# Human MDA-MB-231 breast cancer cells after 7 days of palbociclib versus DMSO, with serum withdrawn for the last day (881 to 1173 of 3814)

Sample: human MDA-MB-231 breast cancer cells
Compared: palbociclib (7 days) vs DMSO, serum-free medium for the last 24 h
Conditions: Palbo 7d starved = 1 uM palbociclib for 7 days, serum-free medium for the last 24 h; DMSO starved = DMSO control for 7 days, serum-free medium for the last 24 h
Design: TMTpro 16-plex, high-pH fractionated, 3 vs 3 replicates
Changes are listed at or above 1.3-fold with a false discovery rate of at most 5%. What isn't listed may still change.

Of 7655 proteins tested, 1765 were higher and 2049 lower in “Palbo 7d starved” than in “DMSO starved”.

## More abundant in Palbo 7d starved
ATP5IF1, ATPase inhibitor, mitochondrial [Q9UII2] | 1.8-fold
PPP2R5B, Serine/threonine-protein phosphatase 2A 56 kDa regulatory subunit beta isoform [Q15173] | 1.8-fold
BCKDHB, 2-oxoisovalerate dehydrogenase subunit beta, mitochondrial [P21953] | 1.8-fold
HMOX2, Heme oxygenase 2 [P30519] | 1.8-fold
HLA-B, HLA class I histocompatibility antigen, B alpha chain [P01889] | 1.8-fold
ADGRL3, Adhesion G protein-coupled receptor L3 [Q9HAR2] | 1.8-fold
CLIC6, Chloride intracellular channel protein 6 [Q96NY7] | 1.8-fold
TOLLIP, Toll-interacting protein [Q9H0E2] | 1.8-fold
PPA2, Inorganic pyrophosphatase 2, mitochondrial [Q9H2U2] | 1.8-fold
LGALSL, Galectin-related protein [Q3ZCW2] | 1.8-fold
MOGS, Mannosyl-oligosaccharide glucosidase [Q13724] | 1.8-fold
HEG1, Protein HEG homolog 1 [Q9ULI3] | 1.8-fold
MFSD10, Major facilitator superfamily domain-containing protein 10 [Q14728] | 1.8-fold
TOR1B, Torsin-1B [O14657] | 1.8-fold
SLC39A8, Metal cation symporter ZIP8 [Q9C0K1] | 1.8-fold
LAMTOR2, Ragulator complex protein LAMTOR2 [Q9Y2Q5] | 1.8-fold
FKBP7, Peptidyl-prolyl cis-trans isomerase FKBP7 [Q9Y680] | 1.8-fold
NEU1, Sialidase-1 [Q99519] | 1.8-fold
CST4, Cystatin-S [P01036] | 1.8-fold
TBC1D9B, TBC1 domain family member 9B [Q66K14] | 1.8-fold
MAGED1, Melanoma-associated antigen D1 [Q9Y5V3] | 1.8-fold
LETM1, Mitochondrial proton/calcium exchanger protein [O95202] | 1.8-fold
HEBP1, Heme-binding protein 1 [Q9NRV9] | 1.8-fold
PFKL, ATP-dependent 6-phosphofructokinase, liver type [P17858] | 1.8-fold
DPP3, Dipeptidyl peptidase 3 [Q9NY33] | 1.8-fold
HSPB8, Heat shock protein beta-8 [Q9UJY1] | 1.8-fold
INPPL1, Phosphatidylinositol 3,4,5-trisphosphate 5-phosphatase 2 [O15357] | 1.8-fold
NFKB2, Nuclear factor NF-kappa-B p100 subunit [Q00653] | 1.8-fold
F2R, Proteinase-activated receptor 1 [P25116] | 1.8-fold
UGGT1, UDP-glucose:glycoprotein glucosyltransferase 1 [Q9NYU2] | 1.8-fold
RAB9A, Ras-related protein Rab-9A [P51151] | 1.8-fold
DUSP3, Dual specificity protein phosphatase 3 [P51452] | 1.7-fold
UGCG, Ceramide glucosyltransferase [Q16739] | 1.7-fold
TBC1D2, TBC1 domain family member 2A [Q9BYX2] | 1.7-fold
MGST1, Microsomal glutathione S-transferase 1 [P10620] | 1.7-fold
LAMTOR1, Ragulator complex protein LAMTOR1 [Q6IAA8] | 1.7-fold
RBM47, RNA-binding protein 47 [A0AV96] | 1.7-fold
COL12A1, Collagen alpha-1(XII) chain [Q99715] | 1.7-fold
PLOD1, Procollagen-lysine,2-oxoglutarate 5-dioxygenase 1 [Q02809] | 1.7-fold
IDH1, Isocitrate dehydrogenase [NADP] cytoplasmic [O75874] | 1.7-fold
SORBS2, Sorbin and SH3 domain-containing protein 2 [O94875] | 1.7-fold
PRSS23, Serine protease 23 [O95084] | 1.7-fold
ANXA6, Annexin A6 [P08133] | 1.7-fold
BCAP31, B-cell receptor-associated protein 31 [P51572] | 1.7-fold
FBXL8, F-box/LRR-repeat protein 8 [Q96CD0] | 1.7-fold
ACOT9, Acyl-coenzyme A thioesterase 9, mitochondrial [Q9Y305] | 1.7-fold
MPST, 3-mercaptopyruvate sulfurtransferase [P25325] | 1.7-fold
TUBA1A, Tubulin alpha-1A chain [Q71U36] | 1.7-fold
C6orf132, Uncharacterized protein C6orf132 [Q5T0Z8] | 1.7-fold
DBT, Lipoamide acyltransferase component of branched-chain alpha-keto acid dehydrogenase complex, mitochondrial [P11182] | 1.7-fold
PGRMC2, Membrane-associated progesterone receptor component 2 [O15173] | 1.7-fold
CD55, Complement decay-accelerating factor [P08174] | 1.7-fold
SEPSECS, O-phosphoseryl-tRNA(Sec) selenium transferase [Q9HD40] | 1.7-fold
THBS1, Thrombospondin-1 [P07996] | 1.7-fold
QPCTL, Glutaminyl-peptide cyclotransferase-like protein [Q9NXS2] | 1.7-fold
SLC25A22, Mitochondrial glutamate carrier 1 [Q9H936] | 1.7-fold
L1CAM, Neural cell adhesion molecule L1 [P32004] | 1.7-fold
GRHPR, Glyoxylate reductase/hydroxypyruvate reductase [Q9UBQ7] | 1.7-fold
TCP11L2, T-complex protein 11-like protein 2 [Q8N4U5] | 1.7-fold
NDFIP2, NEDD4 family-interacting protein 2 [Q9NV92] | 1.7-fold
SERPINB2, Plasminogen activator inhibitor 2 [P05120] | 1.7-fold
BNIP3, BCL2/adenovirus E1B 19 kDa protein-interacting protein 3 [Q12983] | 1.7-fold
NDUFB1, NADH dehydrogenase [ubiquinone] 1 beta subcomplex subunit 1 [O75438] | 1.7-fold
TAP2, Antigen peptide transporter 2 [Q03519] | 1.7-fold
FLNB, Filamin-B [O75369] | 1.7-fold
CXADR, Coxsackievirus and adenovirus receptor [P78310] | 1.7-fold
RAB32, Ras-related protein Rab-32 [Q13637] | 1.7-fold
PYGB, Glycogen phosphorylase, brain form [P11216] | 1.7-fold
COL18A1, Collagen alpha-1(XVIII) chain [P39060] | 1.7-fold
VDAC1, Non-selective voltage-gated ion channel VDAC1 [P21796] | 1.7-fold
TBC1D8B, TBC1 domain family member 8B [Q0IIM8] | 1.7-fold
XPNPEP1, Xaa-Pro aminopeptidase 1 [Q9NQW7] | 1.7-fold
TMEM208, Transmembrane protein 208 [Q9BTX3] | 1.7-fold
AIFM1, Apoptosis-inducing factor 1, mitochondrial [O95831] | 1.7-fold
BAK1, Bcl-2 homologous antagonist/killer [Q16611] | 1.7-fold
RRAGC, Ras-related GTP-binding protein C [Q9HB90] | 1.7-fold
SUCLG2, Succinate--CoA ligase [GDP-forming] subunit beta, mitochondrial [Q96I99] | 1.7-fold
CTSZ, Cathepsin Z [Q9UBR2] | 1.7-fold
H6PD, GDH/6PGL endoplasmic bifunctional protein [O95479] | 1.7-fold
PDPR, Pyruvate dehydrogenase phosphatase regulatory subunit, mitochondrial [Q8NCN5] | 1.7-fold
ACACA, Acetyl-CoA carboxylase 1 [Q13085] | 1.7-fold
EHHADH, Peroxisomal bifunctional enzyme [Q08426] | 1.7-fold
CAPN1, Calpain-1 catalytic subunit [P07384] | 1.7-fold
CTIF, CBP80/20-dependent translation initiation factor [O43310] | 1.7-fold
SDC1, Syndecan-1 [P18827] | 1.7-fold
ADAMTS1, A disintegrin and metalloproteinase with thrombospondin motifs 1 [Q9UHI8] | 1.7-fold
S100A11, Protein S100-A11 [P31949] | 1.7-fold
HIP1R, Huntingtin-interacting protein 1-related protein [O75146] | 1.7-fold
Mgu, Uroporphyrinogen-III synthase [P10746] | 1.7-fold
TBC1D10A, TBC1 domain family member 10A [Q9BXI6] | 1.7-fold
ACSS3, Acyl-CoA synthetase short-chain family member 3, mitochondrial [Q9H6R3] | 1.7-fold
REEP6, Receptor expression-enhancing protein 6 [Q96HR9] | 1.7-fold
PML, Protein PML [P29590] | 1.7-fold
SGSH, N-sulphoglucosamine sulphohydrolase [P51688] | 1.7-fold
RNF14, E3 ubiquitin-protein ligase RNF14 [Q9UBS8] | 1.7-fold
NOG, Noggin [Q13253] | 1.7-fold
HS1BP3, HCLS1-binding protein 3 [Q53T59] | 1.7-fold
TUBB1, Tubulin beta-1 chain [Q9H4B7] | 1.7-fold
OSTM1, Osteopetrosis-associated transmembrane protein 1 [Q86WC4] | 1.7-fold
NDUFA4, Cytochrome c oxidase subunit NDUFA4 [O00483] | 1.7-fold
GABARAPL2, Gamma-aminobutyric acid receptor-associated protein-like 2 [P60520] | 1.7-fold
ADAM9, Disintegrin and metalloproteinase domain-containing protein 9 [Q13443] | 1.7-fold
MGAT4B, Alpha-1,3-mannosyl-glycoprotein 4-beta-N-acetylglucosaminyltransferase B [Q9UQ53] | 1.7-fold
ATP13A1, Endoplasmic reticulum transmembrane helix translocase [Q9HD20] | 1.7-fold
NDUFB3, NADH dehydrogenase [ubiquinone] 1 beta subcomplex subunit 3 [O43676] | 1.7-fold
MAN2B1, Lysosomal alpha-mannosidase [O00754] | 1.7-fold
SLC16A3, Monocarboxylate transporter 4 [O15427] | 1.7-fold
PIP4K2B, Phosphatidylinositol 5-phosphate 4-kinase type-2 beta [P78356] | 1.7-fold
COMT, Catechol O-methyltransferase [P21964] | 1.7-fold
YKT6, Synaptobrevin homolog YKT6 [O15498] | 1.7-fold
LTBR, Tumor necrosis factor receptor superfamily member 3 [P36941] | 1.7-fold
TUBB6, Tubulin beta-6 chain [Q9BUF5] | 1.7-fold
ETFDH, Electron transfer flavoprotein-ubiquinone oxidoreductase, mitochondrial [Q16134] | 1.7-fold
GLRX, Glutaredoxin-1 [P35754] | 1.7-fold
DAP, Death-associated protein 1 [P51397] | 1.7-fold
ECI2, Enoyl-CoA delta isomerase 2 [O75521] | 1.7-fold
MRPS21, Small ribosomal subunit protein bS21m [P82921] | 1.7-fold
VPS39, Vam6/Vps39-like protein [Q96JC1] | 1.7-fold
TMEM53, Transmembrane protein 53 [Q6P2H8] | 1.7-fold
NDUFA8, NADH dehydrogenase [ubiquinone] 1 alpha subcomplex subunit 8 [P51970] | 1.7-fold
KAT2B, Histone acetyltransferase KAT2B [Q92831] | 1.7-fold
MDH2, Malate dehydrogenase, mitochondrial [P40926] | 1.7-fold
GALNT2, Polypeptide N-acetylgalactosaminyltransferase 2 [Q10471] | 1.7-fold
VIPR1, Vasoactive intestinal polypeptide receptor 1 [P32241] | 1.7-fold
KIAA0319L, Dyslexia-associated protein KIAA0319-like protein [Q8IZA0] | 1.7-fold
CAP2, Adenylyl cyclase-associated protein 2 [P40123] | 1.7-fold
COX5B, Cytochrome c oxidase subunit 5B, mitochondrial [P10606] | 1.7-fold
SERPINH1, Serpin H1 [P50454] | 1.7-fold
DGUOK, Deoxyguanosine kinase, mitochondrial [Q16854] | 1.7-fold
ECE1, Endothelin-converting enzyme 1 [P42892] | 1.7-fold
CAMK2G, Calcium/calmodulin-dependent protein kinase type II subunit gamma [Q13555] | 1.7-fold
HABP4, Intracellular hyaluronan-binding protein 4 [Q5JVS0] | 1.7-fold
RAB4B, Ras-related protein Rab-4B [P61018] | 1.7-fold
TM7SF3, Transmembrane 7 superfamily member 3 [Q9NS93] | 1.7-fold
MAP2K2, Dual specificity mitogen-activated protein kinase kinase 2 [P36507] | 1.7-fold
FAM177A1, Protein FAM177A1 [Q8N128] | 1.7-fold
VPS13C, Intermembrane lipid transfer protein VPS13C [Q709C8] | 1.7-fold
CAPG, Macrophage-capping protein [P40121] | 1.7-fold
MAP1B, Microtubule-associated protein 1B [P46821] | 1.7-fold
LNPEP, Leucyl-cystinyl aminopeptidase [Q9UIQ6] | 1.7-fold
BCL2L13, Bcl-2-like protein 13 [Q9BXK5] | 1.7-fold
ACAD8, Isobutyryl-CoA dehydrogenase, mitochondrial [Q9UKU7] | 1.7-fold
P4HA2, Prolyl 4-hydroxylase subunit alpha-2 [O15460] | 1.7-fold
HLA-C, HLA class I histocompatibility antigen, C alpha chain [P10321] | 1.7-fold
SFT2D2, Vesicle transport protein SFT2B [O95562] | 1.7-fold
SEC23A, Protein transport protein Sec23A [Q15436] | 1.7-fold

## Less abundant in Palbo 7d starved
ZNF407, Zinc finger protein 407 [Q9C0G0] | 2-fold
ZNF143, Zinc finger protein 143 [P52747] | 2-fold
FIGNL1, Fidgetin-like protein 1 [Q6PIW4] | 2-fold
FAM204A, Protein FAM204A [Q9H8W3] | 2-fold
CBX1, Chromobox protein homolog 1 [P83916] | 2-fold
RIOK2, Serine/threonine-protein kinase RIO2 [Q9BVS4] | 2-fold
CENPE, Centromere-associated protein E [Q02224] | 2-fold
OGFOD1, Prolyl 3-hydroxylase OGFOD1 [Q8N543] | 2-fold
BRIP1, Fanconi anemia group J protein [Q9BX63] | 2-fold
RPS6KA5, Ribosomal protein S6 kinase alpha-5 [O75582] | 2-fold
ZMYND11, Zinc finger MYND domain-containing protein 11 [Q15326] | 2-fold
MAGOH, Protein mago nashi homolog [P61326] | 2-fold
RBM6, RNA-binding protein 6 [P78332] | 2-fold
ODF2, Outer dense fiber protein 2 [Q5BJF6] | 2-fold
KAT8, Histone acetyltransferase KAT8 [Q9H7Z6] | 2-fold
RAD51, DNA repair protein RAD51 homolog 1 [Q06609] | 2-fold
CIP2A, Protein CIP2A [Q8TCG1] | 2-fold
SSRP1, FACT complex subunit SSRP1 [Q08945] | 2-fold
SNIP1, Smad nuclear-interacting protein 1 [Q8TAD8] | 2-fold
RRP36, Ribosomal RNA processing protein 36 homolog [Q96EU6] | 2-fold
PDS5B, Sister chromatid cohesion protein PDS5 homolog B [Q9NTI5] | 2-fold
POLR3G, DNA-directed RNA polymerase III subunit RPC7 [O15318] | 2-fold
YJU2, Splicing factor YJU2 [Q9BW85] | 2-fold
SUPT16H, FACT complex subunit SPT16 [Q9Y5B9] | 2-fold
UTP23, rRNA-processing protein UTP23 homolog [Q9BRU9] | 2-fold
HAT1, Histone acetyltransferase type B catalytic subunit [O14929] | 2-fold
SREK1IP1, Protein SREK1IP1 [Q8N9Q2] | 2-fold
IFRD1, Interferon-related developmental regulator 1 [O00458] | 2-fold
EIF4A3, Eukaryotic initiation factor 4A-III [P38919] | 2-fold
FANCG, Fanconi anemia group G protein [O15287] | 2-fold
POLE, DNA polymerase epsilon catalytic subunit A [Q07864] | 2-fold
FAM193A, Protein FAM193A [P78312] | 2-fold
TRIR, Telomerase RNA component interacting RNase [Q9BQ61] | 2-fold
UTP18, U3 small nucleolar RNA-associated protein 18 homolog [Q9Y5J1] | 2-fold
YY1AP1, YY1-associated protein 1 [Q9H869] | 2-fold
CEBPZ, CCAAT/enhancer-binding protein zeta [Q03701] | 2-fold
METTL16, RNA N(6)-adenosine-methyltransferase METTL16 [Q86W50] | 2-fold
MMTAG2, Multiple myeloma tumor-associated protein 2 [Q9BU76] | 2-fold
ZNF740, Zinc finger protein 740 [Q8NDX6] | 2-fold
RNF40, E3 ubiquitin-protein ligase BRE1B [O75150] | 2-fold
KIAA0586, Protein TALPID3 [Q9BVV6] | 2-fold
BUD31, Protein BUD31 homolog [P41223] | 2-fold
ISG20L2, Interferon-stimulated 20 kDa exonuclease-like 2 [Q9H9L3] | 2-fold
MCM3, DNA replication licensing factor MCM3 [P25205] | 2-fold
BRD3, Bromodomain-containing protein 3 [Q15059] | 2-fold
RBM22, Pre-mRNA-splicing factor RBM22 [Q9NW64] | 2-fold
NHSL1, NHS-like protein 1 [Q5SYE7] | 2-fold
RBM27, RNA-binding protein 27 [Q9P2N5] | 2-fold
WDR3, WD repeat-containing protein 3 [Q9UNX4] | 2-fold
XPO5, Exportin-5 [Q9HAV4] | 1.9-fold
RFC3, Replication factor C subunit 3 [P40938] | 1.9-fold
PHIP, PH-interacting protein [Q8WWQ0] | 1.9-fold
CCDC86, Coiled-coil domain-containing protein 86 [Q9H6F5] | 1.9-fold
RBM7, RNA-binding protein 7 [Q9Y580] | 1.9-fold
RNF220, E3 ubiquitin-protein ligase RNF220 [Q5VTB9] | 1.9-fold
TCEA3, Transcription elongation factor A protein 3 [O75764] | 1.9-fold
SMARCC1, SWI/SNF complex subunit SMARCC1 [Q92922] | 1.9-fold
USP13, Ubiquitin carboxyl-terminal hydrolase 13 [Q92995] | 1.9-fold
C9orf78, Splicing factor C9orf78 [Q9NZ63] | 1.9-fold
USP39, Ubiquitin carboxyl-terminal hydrolase 39 [Q53GS9] | 1.9-fold
SDAD1, Protein SDA1 homolog [Q9NVU7] | 1.9-fold
CTCF, Transcriptional repressor CTCF [P49711] | 1.9-fold
MCM5, DNA replication licensing factor MCM5 [P33992] | 1.9-fold
UTP11, Probable U3 small nucleolar RNA-associated protein 11 [Q9Y3A2] | 1.9-fold
HPF1, Histone PARylation factor 1 [Q9NWY4] | 1.9-fold
SMARCE1, SWI/SNF-related matrix-associated actin-dependent regulator of chromatin subfamily E member 1 [Q969G3] | 1.9-fold
DNAJC8, DnaJ homolog subfamily C member 8 [O75937] | 1.9-fold
RP9, Retinitis pigmentosa 9 protein [Q8TA86] | 1.9-fold
SGO1, Shugoshin 1 [Q5FBB7] | 1.9-fold
TONSL, Tonsoku-like protein [Q96HA7] | 1.9-fold
CRYBG1, Beta/gamma crystallin domain-containing protein 1 [Q9Y4K1] | 1.9-fold
ZNHIT3, Zinc finger HIT domain-containing protein 3 [Q15649] | 1.9-fold
NOC4L, Nucleolar complex protein 4 homolog [Q9BVI4] | 1.9-fold
ZCCHC7, Zinc finger CCHC domain-containing protein 7 [Q8N3Z6] | 1.9-fold
UTP3, Something about silencing protein 10 [Q9NQZ2] | 1.9-fold
DCAF13, DDB1- and CUL4-associated factor 13 [Q9NV06] | 1.9-fold
ILKAP, Integrin-linked kinase-associated serine/threonine phosphatase 2C [Q9H0C8] | 1.9-fold
GTF3A, Transcription factor IIIA [Q92664] | 1.9-fold
RNF168, E3 ubiquitin-protein ligase RNF168 [Q8IYW5] | 1.9-fold
PRPF3, U4/U6 small nuclear ribonucleoprotein Prp3 [O43395] | 1.9-fold
DDX27, Probable ATP-dependent RNA helicase DDX27 [Q96GQ7] | 1.9-fold
DDX50, ATP-dependent RNA helicase DDX50 [Q9BQ39] | 1.9-fold
USP22, Ubiquitin carboxyl-terminal hydrolase 22 [Q9UPT9] | 1.9-fold
ZNF444, Zinc finger protein 444 [Q8N0Y2] | 1.9-fold
ELF1, ETS-related transcription factor Elf-1 [P32519] | 1.9-fold
POLR1G, DNA-directed RNA polymerase I subunit RPA34 [O15446] | 1.9-fold
BMI1, Polycomb complex protein BMI-1 [P35226] | 1.9-fold
SNW1, SNW domain-containing protein 1 [Q13573] | 1.9-fold
SCD, Stearoyl-CoA desaturase [O00767] | 1.9-fold
KIF18A, Kinesin-like protein KIF18A [Q8NI77] | 1.9-fold
DDX47, Probable ATP-dependent RNA helicase DDX47 [Q9H0S4] | 1.9-fold
SLX9, Ribosome biogenesis protein SLX9 homolog [Q9NSI2] | 1.9-fold
EP300, Histone acetyltransferase p300 [Q09472] | 1.9-fold
MECOM, Histone-lysine N-methyltransferase MECOM [Q03112] | 1.9-fold
PCGF6, Polycomb group RING finger protein 6 [Q9BYE7] | 1.9-fold
BRIX1, Ribosome biogenesis protein BRX1 homolog [Q8TDN6] | 1.9-fold
JUNB, Transcription factor JunB [P17275] | 1.9-fold
CHORDC1, Cysteine and histidine-rich domain-containing protein 1 [Q9UHD1] | 1.9-fold
GNG5, Guanine nucleotide-binding protein G(I)/G(S)/G(O) subunit gamma-5 [P63218] | 1.9-fold
DMAP1, DNA methyltransferase 1-associated protein 1 [Q9NPF5] | 1.9-fold
ARL6IP6, ADP-ribosylation factor-like protein 6-interacting protein 6 [Q8N6S5] | 1.9-fold
LYAR, Cell growth-regulating nucleolar protein [Q9NX58] | 1.9-fold
CHD1, Chromodomain-helicase-DNA-binding protein 1 [O14646] | 1.9-fold
GRWD1, Glutamate-rich WD repeat-containing protein 1 [Q9BQ67] | 1.9-fold
DUSP4, Dual specificity protein phosphatase 4 [Q13115] | 1.9-fold
PHC2, Polyhomeotic-like protein 2 [Q8IXK0] | 1.9-fold
KHDRBS3, KH domain-containing, RNA-binding, signal transduction-associated protein 3 [O75525] | 1.9-fold
PKMYT1, Membrane-associated tyrosine- and threonine-specific cdc2-inhibitory kinase [Q99640] | 1.9-fold
CIR1, Corepressor interacting with RBPJ 1 [Q86X95] | 1.9-fold
TXNL4B, Thioredoxin-like protein 4B [Q9NX01] | 1.9-fold
TLE3, Transducin-like enhancer protein 3 [Q04726] | 1.9-fold
MAD2L1, Mitotic spindle assembly checkpoint protein MAD2A [Q13257] | 1.9-fold
GNL2, Nucleolar GTP-binding protein 2 [Q13823] | 1.9-fold
GK, Glycerol kinase [P32189] | 1.9-fold
MPHOSPH9, M-phase phosphoprotein 9 [Q99550] | 1.9-fold
CDK11B, Cyclin-dependent kinase 11B [P21127] | 1.9-fold
KMT2A, Histone-lysine N-methyltransferase 2A [Q03164] | 1.9-fold
LIG3, DNA ligase 3 [P49916] | 1.9-fold
FSAF1, 40S small subunit processome assembly factor 1 [Q8NDD1] | 1.9-fold
NGDN, Neuroguidin [Q8NEJ9] | 1.9-fold
GPS2, G protein pathway suppressor 2 [Q13227] | 1.9-fold
SLU7, Pre-mRNA-splicing factor SLU7 [O95391] | 1.9-fold
EXOSC3, Exosome complex component RRP40 [Q9NQT5] | 1.9-fold
RBPJ, Recombining binding protein suppressor of hairless [Q06330] | 1.9-fold
DCAF1, DDB1- and CUL4-associated factor 1 [Q9Y4B6] | 1.9-fold
FUS, RNA-binding protein FUS [P35637] | 1.9-fold
PBRM1, Protein polybromo-1 [Q86U86] | 1.9-fold
RECQL, ATP-dependent DNA helicase Q1 [P46063] | 1.9-fold
ZNF281, Zinc finger protein 281 [Q9Y2X9] | 1.9-fold
FAM83D, Protein FAM83D [Q9H4H8] | 1.9-fold
ZNF644, Zinc finger protein 644 [Q9H582] | 1.9-fold
MCM4, DNA replication licensing factor MCM4 [P33991] | 1.9-fold
ZNF574, Zinc finger protein 574 [Q6ZN55] | 1.9-fold
RLIM, E3 ubiquitin-protein ligase RLIM [Q9NVW2] | 1.9-fold
RBM8A, RNA-binding protein 8A [Q9Y5S9] | 1.9-fold
RPRD1B, Regulation of nuclear pre-mRNA domain-containing protein 1B [Q9NQG5] | 1.9-fold
PHF3, PHD finger protein 3 [Q92576] | 1.9-fold
GLI3, Transcriptional activator GLI3 [P10071] | 1.9-fold
NCOA6, Nuclear receptor coactivator 6 [Q14686] | 1.9-fold
MT2A, Metallothionein-2 [P02795] | 1.9-fold
CETN3, Centrin-3 [O15182] | 1.9-fold
MFAP1, Microfibrillar-associated protein 1 [P55081] | 1.9-fold
PPM1G, Protein phosphatase 1G [O15355] | 1.9-fold
TBL3, Transducin beta-like protein 3 [Q12788] | 1.9-fold
TEX30, Testis-expressed protein 30 [Q5JUR7] | 1.9-fold
IMPDH2, Inosine-5'-monophosphate dehydrogenase 2 [P12268] | 1.9-fold
EXOSC2, Exosome complex component RRP4 [Q13868] | 1.9-fold